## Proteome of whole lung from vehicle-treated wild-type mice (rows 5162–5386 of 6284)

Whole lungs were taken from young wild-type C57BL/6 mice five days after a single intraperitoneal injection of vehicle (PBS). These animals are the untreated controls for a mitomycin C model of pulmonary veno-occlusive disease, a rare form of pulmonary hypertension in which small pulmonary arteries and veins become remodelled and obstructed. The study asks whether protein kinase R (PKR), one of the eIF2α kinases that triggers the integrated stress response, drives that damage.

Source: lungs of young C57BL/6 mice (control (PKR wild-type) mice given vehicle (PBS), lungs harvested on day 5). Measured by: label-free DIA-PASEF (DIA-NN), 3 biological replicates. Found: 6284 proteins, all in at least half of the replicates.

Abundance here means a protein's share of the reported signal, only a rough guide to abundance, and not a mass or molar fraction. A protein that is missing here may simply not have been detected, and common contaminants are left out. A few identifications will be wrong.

Ddx51 (ATP-dependent RNA helicase DDX51) [Q6P9R1]: 17 ppm; Nle1 (Notchless protein homolog 1) [Q8VEJ4]: 17 ppm; Amy1 (Alpha-amylase 1) [P00687]: 17 ppm; Slc16a11 (Monocarboxylate transporter 11) [Q5NC32]: 17 ppm; Dhx58 (ATP-dependent RNA helicase DHX58) [Q99J87]: 17 ppm; Ccdc90b (Coiled-coil domain-containing protein 90B, mitochondrial) [Q8C3X2]: 17 ppm; Ipo4 (Importin-4) [Q8VI75]: 17 ppm; Bbs1 (BBSome complex member BBS1) [Q3V3N7]: 17 ppm; Gga3 (ADP-ribosylation factor-binding protein GGA3) [Q8BMI3]: 17 ppm; Amt (Aminomethyltransferase, mitochondrial) [Q8CFA2]: 17 ppm; Gba2 (Non-lysosomal glucosylceramidase) [Q69ZF3]: 17 ppm; Tbc1d10b (TBC1 domain family member 10B) [Q8BHL3]: 17 ppm.
Hook1 (Protein Hook homolog 1) [Q8BIL5]: 17 ppm; Cryzl2 (Quinone oxidoreductase-like protein 2) [Q3UNZ8]: 17 ppm; Ak4 (Adenylate kinase 4, mitochondrial) [Q9WUR9]: 17 ppm; Clec3b (Tetranectin) [P43025]: 17 ppm; Fnbp4 (Formin-binding protein 4) [Q6ZQ03]: 17 ppm; Pdzd8 (PDZ domain-containing protein 8) [B9EJ80]: 17 ppm; Nagpa (N-acetylglucosamine-1-phosphodiester alpha-N-acetylglucosaminidase) [Q8BJ48]: 17 ppm; Crtc2 (CREB-regulated transcription coactivator 2) [Q3U182]: 17 ppm; Stat5a (Signal transducer and activator of transcription 5A) [P42230]: 16 ppm; Ints9 (Integrator complex subunit 9) [Q8K114]: 16 ppm; Pglyrp2 (N-acetylmuramoyl-L-alanine amidase) [Q8VCS0]: 16 ppm; Tmem30a (Cell cycle control protein 50A) [Q8VEK0]: 16 ppm.
Rps21 (Small ribosomal subunit protein eS21) [Q9CQR2]: 16 ppm; Atpaf1 (ATP synthase mitochondrial F1 complex assembly factor 1) [Q811I0]: 16 ppm; Phf14 (PHD finger protein 14) [Q9D4H9]: 16 ppm; Arl15 (ADP-ribosylation factor-like protein 15) [Q8BGR6]: 16 ppm; Spp1 (Osteopontin) [P10923]: 16 ppm; Taco1 (Translational activator of cytochrome c oxidase 1) [Q8K0Z7]: 16 ppm; Tmed1 (Transmembrane emp24 domain-containing protein 1) [Q3V009]: 16 ppm; Arl2bp (ADP-ribosylation factor-like protein 2-binding protein) [Q9D385]: 16 ppm; Coq8b (Atypical kinase COQ8B, mitochondrial) [Q566J8]: 16 ppm; Snrk (SNF-related serine/threonine-protein kinase) [Q8VDU5]: 16 ppm; Ldlrap1 (Low density lipoprotein receptor adapter protein 1) [Q8C142]: 16 ppm; Atg13 (Autophagy-related protein 13) [Q91YI1]: 16 ppm.
Imp4 (U3 small nucleolar ribonucleoprotein protein IMP4) [Q8VHZ7]: 16 ppm; Nectin3 (Nectin-3) [Q9JLB9]: 16 ppm; Nefh (Neurofilament heavy polypeptide) [P19246]: 16 ppm; Ccm2 (Cerebral cavernous malformations protein 2 homolog) [Q8K2Y9]: 16 ppm; Epha2 (Ephrin type-A receptor 2) [Q03145]: 16 ppm; Dgka (Diacylglycerol kinase alpha) [O88673]: 16 ppm; Deptor (DEP domain-containing mTOR-interacting protein) [Q570Y9]: 16 ppm; Gab2 (GRB2-associated-binding protein 2) [Q9Z1S8]: 16 ppm; Cttnbp2 (Cortactin-binding protein 2) [B9EJA2]: 16 ppm; Bcap31 (B-cell receptor-associated protein 31) [Q61335]: 16 ppm; Eloa (Elongin-A) [Q8CB77]: 16 ppm; Ranbp9 (Ran-binding protein 9) [P69566]: 16 ppm.
Nav1 (Neuron navigator 1) [Q8CH77]: 16 ppm; Mrpl13 (Large ribosomal subunit protein uL13m) [Q9D1P0]: 16 ppm; Nrde2 (Nuclear exosome regulator NRDE2) [Q80XC6]: 16 ppm; Baz1a (Bromodomain adjacent to zinc finger domain protein 1A) [O88379]: 16 ppm; Ddx20 (Probable ATP-dependent RNA helicase DDX20) [Q9JJY4]: 16 ppm; Rab3il1 (Guanine nucleotide exchange factor for Rab-3A) [Q8VDV3]: 16 ppm; Ago3 (Protein argonaute-3) [Q8CJF9]: 16 ppm; Akt3 (RAC-gamma serine/threonine-protein kinase) [Q9WUA6]: 16 ppm; Ift22 (Intraflagellar transport protein 22 homolog) [Q9DAI2]: 16 ppm; Adcy9 (Adenylate cyclase type 9) [P51830]: 16 ppm; Rilp (Rab-interacting lysosomal protein) [Q5ND29]: 16 ppm; Decr2 (Peroxisomal 2,4-dienoyl-CoA reductase [(3E)-enoyl-CoA-producing]) [Q9WV68]: 16 ppm.
Phaf1 (Phagosome assembly factor 1) [Q922R1]: 16 ppm; Cox7c (Cytochrome c oxidase subunit 7C, mitochondrial) [P17665]: 16 ppm; Nfkbia (NF-kappa-B inhibitor alpha) [Q9Z1E3]: 16 ppm; Rab4a (Ras-related protein Rab-4A) [P56371]: 16 ppm; Atp6v0a2 (V-type proton ATPase 116 kDa subunit a 2) [P15920]: 16 ppm; Alkbh7 (Alpha-ketoglutarate-dependent dioxygenase alkB homolog 7, mitochondrial) [Q9D6Z0]: 16 ppm; Lrat (Lecithin retinol acyltransferase) [Q9JI60]: 16 ppm; Arg1 (Arginase-1) [Q61176]: 16 ppm; Septin1 (Septin-1) [P42209]: 16 ppm; Paxx (Protein PAXX) [Q8K0Y7]: 16 ppm; Znf148 (Zinc finger protein 148) [Q61624]: 16 ppm; Gga2 (ADP-ribosylation factor-binding protein GGA2) [Q6P5E6]: 16 ppm.
Cep57 (Centrosomal protein of 57 kDa) [Q8CEE0]: 16 ppm; Ndel1 (Nuclear distribution protein nudE-like 1) [Q9ERR1]: 16 ppm; Smarcal1 (SWI/SNF-related matrix-associated actin-dependent regulator of chromatin subfamily A-like protein 1) [Q8BJL0]: 16 ppm; Rtf2 (Replication termination factor 2) [Q99K95]: 16 ppm; Cmas (N-acylneuraminate cytidylyltransferase) [Q99KK2]: 16 ppm; Camsap1 (Calmodulin-regulated spectrin-associated protein 1) [A2AHC3]: 16 ppm; Pld2 (Phospholipase D2) [P97813]: 16 ppm; Adissp (Adipose-secreted signaling protein) [Q9D1K7]: 16 ppm; Pigr (Polymeric immunoglobulin receptor) [O70570]: 16 ppm; Pitpnm3 (Membrane-associated phosphatidylinositol transfer protein 3) [Q3UHE1]: 16 ppm; Abcc1 (Multidrug resistance-associated protein 1) [O35379]: 16 ppm; Sgk3 (Serine/threonine-protein kinase Sgk3) [Q9ERE3]: 16 ppm.
Ano1 (Anoctamin-1) [Q8BHY3]: 16 ppm; Cybc1 (Cytochrome b-245 chaperone 1) [Q3TYS2]: 16 ppm; Ppp1r13b (Apoptosis-stimulating of p53 protein 1) [Q62415]: 16 ppm; Mdm1 (Nuclear protein MDM1) [Q9D067]: 16 ppm; Ndufaf1 (Complex I intermediate-associated protein 30, mitochondrial) [Q9CWX2]: 16 ppm; Leng8 (Leukocyte receptor cluster member 8 homolog) [Q8CBY3]: 16 ppm; Rbsn (Rabenosyn-5) [Q80Y56]: 16 ppm; Txndc9 (Thioredoxin domain-containing protein 9) [Q9CQ79]: 16 ppm; Dcakd (Dephospho-CoA kinase domain-containing protein) [Q8BHC4]: 16 ppm; Stn1 (CST complex subunit STN1) [Q8K2X3]: 16 ppm; Mettl1 (tRNA (guanine-N(7)-)-methyltransferase) [Q9Z120]: 16 ppm; Ogg1 (N-glycosylase/DNA lyase) [O08760]: 16 ppm.
Arhgap26 (Rho GTPase-activating protein 26) [Q6ZQ82]: 16 ppm; Tmem168 (Transmembrane protein 168) [Q91VX9]: 16 ppm; Man1a2 (Mannosyl-oligosaccharide 1,2-alpha-mannosidase IB) [P39098]: 16 ppm; Samd1 (Sterile alpha motif domain-containing protein 1) [D3YXK1]: 16 ppm; Smurf2 (E3 ubiquitin-protein ligase SMURF2) [A2A5Z6]: 16 ppm; Bspry (B box and SPRY domain-containing protein) [Q80YW5]: 16 ppm; Cep43 (Centrosomal protein 43) [Q66JX5]: 16 ppm; Trim14 (Tripartite motif-containing protein 14) [Q8BVW3]: 15 ppm; Rnf2 (E3 ubiquitin-protein ligase RING2) [Q9CQJ4]: 15 ppm; Apc (Adenomatous polyposis coli protein) [Q61315]: 15 ppm; Ttpal (Alpha-tocopherol transfer protein-like) [Q9D3D0]: 15 ppm; Trak1 (Trafficking kinesin-binding protein 1) [Q6PD31]: 15 ppm.
Gnpda2 (Glucosamine-6-phosphate deaminase 2) [Q9CRC9]: 15 ppm; Terf2ip (Telomeric repeat-binding factor 2-interacting protein 1) [Q91VL8]: 15 ppm; Cep97 (Centrosomal protein of 97 kDa) [Q9CZ62]: 15 ppm; Clmn (Calmin) [Q8C5W0]: 15 ppm; Elf1 (ETS-related transcription factor Elf-1) [Q60775]: 15 ppm; Lrrn4 (Leucine-rich repeat neuronal protein 4) [P59383]: 15 ppm; Aatf (Protein AATF) [Q9JKX4]: 15 ppm; Med24 (Mediator of RNA polymerase II transcription subunit 24) [Q99K74]: 15 ppm; Chd1l (Chromodomain-helicase-DNA-binding protein 1-like) [Q9CXF7]: 15 ppm; Ppm1m (Protein phosphatase 1M) [Q8BU27]: 15 ppm; Pde2a (cGMP-dependent 3',5'-cyclic phosphodiesterase) [Q922S4]: 15 ppm; Svep1 (Sushi, von Willebrand factor type A, EGF and pentraxin domain-containing protein 1) [A2AVA0]: 15 ppm.
Pom121 (Nuclear envelope pore membrane protein POM 121) [Q8K3Z9]: 15 ppm; Itgam (Integrin alpha-M) [P05555]: 15 ppm; Ddx18 (ATP-dependent RNA helicase DDX18) [Q8K363]: 15 ppm; Ap4m1 (AP-4 complex subunit mu-1) [Q9JKC7]: 15 ppm; Nup50 (Nuclear pore complex protein Nup50) [Q9JIH2]: 15 ppm; Naa16 (N-alpha-acetyltransferase 16, NatA auxiliary subunit) [Q9DBB4]: 15 ppm; F8a1 (40-kDa huntingtin-associated protein) [Q00558]: 15 ppm; Ascc2 (Activating signal cointegrator 1 complex subunit 2) [Q91WR3]: 15 ppm; Spred1 (Sprouty-related, EVH1 domain-containing protein 1) [Q924S8]: 15 ppm; Slc4a1 (Band 3 anion transport protein) [P04919]: 15 ppm; Eeig2 (EEIG family member 2) [Q8BQS4]: 15 ppm; Zmynd8 (Zinc finger, MYND-type containing 8) [A2A484]: 15 ppm.
Msh6 (DNA mismatch repair protein Msh6) [P54276]: 15 ppm; Ppil2 (RING-type E3 ubiquitin-protein ligase PPIL2) [Q9D787]: 15 ppm; Gdap2 (Ganglioside-induced differentiation-associated protein 2) [Q9DBL2]: 15 ppm; Msto1 (Protein misato homolog 1) [Q2YDW2]: 15 ppm; Agpat3 (1-acyl-sn-glycerol-3-phosphate acyltransferase gamma) [Q9D517]: 15 ppm; Unc13b (Protein unc-13 homolog B) [Q9Z1N9]: 15 ppm; Syap1 (Synapse-associated protein 1) [Q9D5V6]: 15 ppm; Impact (Protein IMPACT) [O55091]: 15 ppm; Tex2 (Testis-expressed protein 2) [Q6ZPJ0]: 15 ppm; Srpk2 (SRSF protein kinase 2) [O54781]: 15 ppm; Phf1 (PHD finger protein 1) [Q9Z1B8]: 15 ppm; Phkb (Phosphorylase b kinase regulatory subunit beta) [Q7TSH2]: 15 ppm.
Rictor (Rapamycin-insensitive companion of mTOR) [Q6QI06]: 15 ppm; Amfr (E3 ubiquitin-protein ligase AMFR) [Q9R049]: 15 ppm; Q9CYI0 (Protein Njmu-R1): 15 ppm; Otub2 (Ubiquitin thioesterase OTUB2) [Q9CQX0]: 15 ppm; Arhgap32 (Rho GTPase-activating protein 32) [Q811P8]: 15 ppm; Mpdz (Multiple PDZ domain protein) [Q8VBX6]: 15 ppm; Mga (MAX gene-associated protein) [A2AWL7]: 15 ppm; Tapt1 (Transmembrane anterior posterior transformation protein 1) [Q4VBD2]: 15 ppm; Kin (DNA/RNA-binding protein KIN17) [Q8K339]: 15 ppm; Fam13c (Protein FAM13C) [Q9DBR2]: 15 ppm; Lpin1 (Phosphatidate phosphatase LPIN1) [Q91ZP3]: 15 ppm; Zc3h12c (Probable ribonuclease ZC3H12C) [Q5DTV4]: 15 ppm.
Dnai4 (Dynein axonemal intermediate chain 4) [E9PYY5]: 15 ppm; Sema3g (Semaphorin-3G) [Q4LFA9]: 15 ppm; Pdp2 ([Pyruvate dehydrogenase [acetyl-transferring]]-phosphatase 2, mitochondrial) [Q504M2]: 15 ppm; Rpap1 (RNA polymerase II-associated protein 1) [Q80TE0]: 15 ppm; Smpd4 (Sphingomyelin phosphodiesterase 4) [Q6ZPR5]: 15 ppm; Atxn1 (Ataxin-1) [P54254]: 15 ppm; Sipa1l1 (Signal-induced proliferation-associated 1-like protein 1) [Q8C0T5]: 15 ppm; Spata6 (Spermatogenesis-associated protein 6) [Q3U6K5]: 15 ppm; Tmem175 (Endosomal/lysosomal proton channel TMEM175) [Q9CXY1]: 15 ppm; Hspb7 (Heat shock protein beta-7) [P35385]: 15 ppm; Dnah7b (Dynein, axonemal, heavy chain 7B) [A0A571BD48]: 15 ppm; Rapgef6 (Rap guanine nucleotide exchange factor (GEF) 6) [Q5NCJ0]: 15 ppm.
Klhl22 (Kelch-like protein 22) [Q99JN2]: 15 ppm; Sh3bp4 (SH3 domain-binding protein 4) [Q921I6]: 15 ppm; Map2k6 (Dual specificity mitogen-activated protein kinase kinase 6) [P70236]: 15 ppm; Rbm19 (Probable RNA-binding protein 19) [Q8R3C6]: 15 ppm; Itm2c (Integral membrane protein 2C) [Q91VK4]: 15 ppm; Ipo13 (Importin-13) [Q8K0C1]: 15 ppm; Nadk (NAD kinase) [P58058]: 15 ppm; Sccpdh (Saccharopine dehydrogenase-like oxidoreductase) [Q8R127]: 15 ppm; Utp4 (U3 small nucleolar RNA-associated protein 4 homolog) [Q8R2N2]: 15 ppm; Taf1 (Transcription initiation factor TFIID subunit 1) [Q80UV9]: 15 ppm; Ntan1 (Protein N-terminal asparagine amidohydrolase) [Q64311]: 15 ppm; Zbp1 (Z-DNA-binding protein 1) [Q9QY24]: 15 ppm.
Znrf2 (E3 ubiquitin-protein ligase ZNRF2) [Q71FD5]: 15 ppm; Slc1a5 (Neutral amino acid transporter B(0)) [P51912]: 15 ppm; Mfn2 (Mitofusin-2) [Q80U63]: 15 ppm; Mkln1 (Muskelin) [O89050]: 15 ppm; Timmdc1 (Complex I assembly factor TIMMDC1, mitochondrial) [Q8BUY5]: 15 ppm; Rpp38 (Ribonuclease P protein subunit p38) [Q80UU2]: 15 ppm; Rusf1 (RUS family member 1) [Q91W34]: 15 ppm; Ebna1bp2 (Probable rRNA-processing protein EBP2) [Q9D903]: 15 ppm; Fut8 (Alpha-(1,6)-fucosyltransferase) [Q9WTS2]: 15 ppm; Dnai1 (Dynein axonemal intermediate chain 1) [Q8C0M8]: 15 ppm; Znf143 (Zinc finger protein 143) [O70230]: 15 ppm; Plxnd1 (Plexin-D1) [Q3UH93]: 15 ppm.
Ksr1 (Kinase suppressor of Ras 1) [Q61097]: 15 ppm; Rdh13 (Retinol dehydrogenase 13) [Q8CEE7]: 15 ppm; Pklr (Pyruvate kinase PKLR) [P53657]: 15 ppm; Alkbh3 (Alpha-ketoglutarate-dependent dioxygenase alkB homolog 3) [Q8K1E6]: 15 ppm; B3galt6 (Beta-1,3-galactosyltransferase 6) [Q91Z92]: 15 ppm; Mndal (Myeloid cell nuclear differentiation antigen-like protein) [D0QMC3]: 15 ppm; Senp1 (Sentrin-specific protease 1) [P59110]: 15 ppm; Afap1 (Actin filament-associated protein 1) [Q80YS6]: 15 ppm; Farp2 (FERM, ARHGEF and pleckstrin domain-containing protein 2) [Q91VS8]: 15 ppm; Bcl2l11 (Bcl-2-like protein 11) [O54918]: 15 ppm; Dhx57 (Putative ATP-dependent RNA helicase DHX57) [Q6P5D3]: 15 ppm; Tyw5 (tRNA wybutosine-synthesizing protein 5) [A2RSX7]: 15 ppm.
Nos3 (Nitric oxide synthase 3) [P70313]: 15 ppm; Tgfb1 (Transforming growth factor beta-1 proprotein) [P04202]: 15 ppm; Dmwd (Dystrophia myotonica WD repeat-containing protein) [Q08274]: 15 ppm; Tbc1d8 (TBC1 domain family member 8) [Q9Z1A9]: 15 ppm; Cep120 (Centrosomal protein of 120 kDa) [Q7TSG1]: 15 ppm; Bag4 (BAG family molecular chaperone regulator 4) [Q8CI61]: 15 ppm; Rai1 (Retinoic acid-induced protein 1) [Q61818]: 15 ppm; Wiz (Protein Wiz) [O88286]: 15 ppm; Myo9a (Unconventional myosin-IXa) [Q8C170]: 14 ppm; Nedd1 (Protein NEDD1) [P33215]: 14 ppm; Hat1 (Histone acetyltransferase type B catalytic subunit) [Q8BY71]: 14 ppm; LRWD1 (Leucine-rich repeat and WD repeat-containing protein 1) [Q8BUI3]: 14 ppm.
Xrcc1 (DNA repair protein XRCC1) [Q60596]: 14 ppm; Yme1l1 (ATP-dependent zinc metalloprotease YME1L1) [O88967]: 14 ppm; Carnmt1 (Carnosine N-methyltransferase) [Q80UY1]: 14 ppm; Smg9 (Nonsense-mediated mRNA decay factor SMG9) [Q9DB90]: 14 ppm; Smg1 (Serine/threonine-protein kinase SMG1) [Q8BKX6]: 14 ppm; Mapk7 (Mitogen-activated protein kinase 7) [Q9WVS8]: 14 ppm; Nmt2 (Glycylpeptide N-tetradecanoyltransferase 2) [O70311]: 14 ppm; Cpne2 (Copine-2) [P59108]: 14 ppm; Gas7 (Growth arrest-specific protein 7) [Q60780]: 14 ppm.